Human HaCaT keratinocytes exposed to medium from UVA-irradiated versus unirradiated primary keratinocytes

Primary human epidermal keratinocytes were either irradiated with a single 6 J/cm2 UVA dose, which drives them into senescence, or left unirradiated. Their conditioned medium was cleared of dead cells and given to HaCaT cells, an immortalized keratinocyte line, three times over 7 days. This design tests whether factors secreted by UVA-damaged keratinocytes affect neighbouring cells that can resist senescence.

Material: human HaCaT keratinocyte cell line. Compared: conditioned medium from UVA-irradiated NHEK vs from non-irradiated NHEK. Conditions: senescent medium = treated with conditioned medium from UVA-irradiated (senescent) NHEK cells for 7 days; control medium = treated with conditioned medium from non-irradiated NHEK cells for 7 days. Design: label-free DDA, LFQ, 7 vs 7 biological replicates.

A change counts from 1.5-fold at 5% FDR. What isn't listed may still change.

Of 1696 proteins compared, 58 were higher and 16 lower in “senescent medium” than in “control medium”.

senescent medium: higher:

| symbol | accession | name | fold |
| --- | --- | --- | --- |
| AHNAK2 | Q8IVF2 | Protein AHNAK2 | 3.8x |
| IVL | P07476 | Involucrin | 3.6x |
| TYMP | P19971 | Thymidine phosphorylase | 3.6x |
| KRT4 | P19013 | Keratin, type II cytoskeletal 4 | 2.9x |
| ADIRF | Q15847 | Adipogenesis regulatory factor | 2.9x |
| LGALS7 | P47929 | Galectin-7 | 2.9x |
| S100A2 | P29034 | Protein S100-A2 | 2.8x |
| GSN | P06396 | Gelsolin | 2.7x |
| LAMC2 | Q13753 | Laminin subunit gamma-2 | 2.4x |
| LAMA3 | Q16787 | Laminin subunit alpha-3 | 2.4x |
| CRABP2 | P29373 | Cellular retinoic acid-binding protein 2 | 2.2x |
| CRIP1 | P50238 | Cysteine-rich protein 1 | 2.2x |
| LAMB3 | Q13751 | Laminin subunit beta-3 | 2.2x |
| CRIP2 | P52943 | Cysteine-rich protein 2 | 2.2x |
| PRDX5 | P30044 | Peroxiredoxin-5, mitochondrial | 1.9x |
| SERPINB1 | P30740 | Leukocyte elastase inhibitor | 1.9x |
| SPRR1B | P22528 | Cornifin-B | 1.9x |
| KRT15 | P19012 | Keratin, type I cytoskeletal 15 | 1.9x |
| COX7A2 | P14406 | Cytochrome c oxidase subunit 7A2, mitochondrial | 1.9x |
| SNCG | O76070 | Gamma-synuclein | 1.9x |
| HSPB1 | P04792 | Heat shock protein beta-1 | 1.9x |
| TNS4 | Q8IZW8 | Tensin-4 | 1.9x |
| FERMT1 | Q9BQL6 | Fermitin family homolog 1 | 1.8x |
| KRT6A/KRT6C | P02538 | Keratin, type II cytoskeletal 6A | 1.8x |
| PYGB | P11216 | Glycogen phosphorylase, brain form | 1.8x |
| UPP1 | Q16831 | Uridine phosphorylase 1 | 1.8x |
| CAPG | P40121 | Macrophage-capping protein | 1.7x |
| SERPINB13 | Q9UIV8 | Serpin B13 | 1.7x |
| ETHE1 | O95571 | Persulfide dioxygenase ETHE1, mitochondrial | 1.7x |
| PSAP | P07602 | Prosaposin | 1.7x |
| CKMT1A | P12532 | Creatine kinase U-type, mitochondrial | 1.7x |
| KRT13 | P13646 | Keratin, type I cytoskeletal 13 | 1.7x |
| ASS1 | P00966 | Argininosuccinate synthase | 1.7x |
| SQOR | Q9Y6N5 | Sulfide:quinone oxidoreductase, mitochondrial | 1.6x |
| SERPINB2 | P05120 | Plasminogen activator inhibitor 2 | 1.6x |
| NPC2 | P61916 | NPC intracellular cholesterol transporter 2 | 1.6x |
| LGALS3 | P17931 | Galectin-3 | 1.6x |
| ITGA6 | P23229 | Integrin alpha-6 | 1.6x |
| OCIAD2 | Q56VL3 | OCIA domain-containing protein 2 | 1.6x |
| SERPINB5 | P36952 | Serpin B5 | 1.6x |
| DECR1 | Q16698 | 2,4-dienoyl-CoA reductase [(3E)-enoyl-CoA-producing], mitochondrial | 1.6x |
| SERPINB8 | P50452 | Serpin B8 | 1.6x |
| MVP | Q14764 | Major vault protein | 1.6x |
| SFN | P31947 | 14-3-3 protein sigma | 1.5x |
| ECI1 | P42126 | Enoyl-CoA delta isomerase 1, mitochondrial | 1.5x |
| ANXA8 | P13928 | Annexin A8 | 1.5x |
| S100A11 | P31949 | Protein S100-A11 | 1.5x |
| S100A14 | Q9HCY8 | Protein S100-A14 | 1.5x |
| NANS | Q9NR45 | N-acetylneuraminate-9-phosphate synthase | 1.5x |
| COX6B1 | P14854 | Cytochrome c oxidase subunit 6B1 | 1.5x |
| TAX1BP3 | O14907 | Tax1-binding protein 3 | 1.5x |

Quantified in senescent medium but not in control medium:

| gene | protein id | name | replicates detected |
| --- | --- | --- | --- |
| S100A7/S100A7A | P31151 | Protein S100-A7 | 7/7 |
| S100A8 | P05109 | Protein S100-A8 | 6/7 |
| AGR2 | O95994 | Anterior gradient protein 2 homolog | 7/7 |
| TGM2 | P21980 | Protein-glutamine gamma-glutamyltransferase 2 | 7/7 |
| S100P | P25815 | Protein S100-P | 7/7 |
| KRT16 | P08779 | Keratin, type I cytoskeletal 16 | 6/7 |
| ZNF185 | O15231 | Zinc finger protein 185 | 7/7 |

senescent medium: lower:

| gene name | protein id | name | fold |
| --- | --- | --- | --- |
| IFIT3 | O14879 | Interferon-induced protein with tetratricopeptide repeats 3 | 4.2x |
| H1-5 | P16401 | Histone H1.5 | 2.6x |
| H1-2 | P16403 | Histone H1.2 | 1.9x |
| ACAT2 | Q9BWD1 | Acetyl-CoA acetyltransferase, cytosolic | 1.9x |
| H1-4 | P10412 | Histone H1.4 | 1.9x |
| OAT | P04181 | Ornithine aminotransferase, mitochondrial | 1.9x |
| RPL14 | P50914 | Large ribosomal subunit protein eL14 | 1.9x |
| RPL7A | P62424 | Large ribosomal subunit protein eL8 | 1.8x |
| PBK | Q96KB5 | Lymphokine-activated killer T-cell-originated protein kinase | 1.7x |
| GFM1 | Q96RP9 | Elongation factor G, mitochondrial | 1.7x |
| YARS1 | P54577 | Tyrosine--tRNA ligase, cytoplasmic | 1.7x |
| ATP5ME | P56385 | ATP synthase F(0) complex subunit e, mitochondrial | 1.7x |
| RPL10A | P62906 | Large ribosomal subunit protein uL1 | 1.6x |
| NOP2 | P46087 | 28S rRNA (cytosine(4447)-C(5))-methyltransferase | 1.6x |
| PSAT1 | Q9Y617 | Phosphoserine aminotransferase | 1.5x |
| FDPS | P14324 | Farnesyl pyrophosphate synthase | 1.5x |

Cells given medium from irradiated keratinocytes have more differentiation and cornified-envelope proteins (involucrin, SPRR1B, KRT4, KRT16) and more of the inflammation-associated S100 proteins S100A7, S100A8 and S100P. The laminin-332 subunits are also higher. Linker histones H1.2, H1.4 and H1.5 and several ribosomal proteins are lower. Proteins delivered with the conditioned medium itself cannot be fully excluded as a contributor, particularly for secreted matrix proteins such as laminin.